Neurospora crassa NCU04832, 2-dehydropantoate 2-reductase

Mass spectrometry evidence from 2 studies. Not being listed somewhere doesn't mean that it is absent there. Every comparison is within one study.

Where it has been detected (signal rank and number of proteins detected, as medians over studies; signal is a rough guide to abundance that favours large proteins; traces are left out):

mycelium | no. 1800 of 3600 (1 study)
cultured cells | no. 1800 of 3600 (1 study)
conidia | no. 2200 of 3600 (1 study)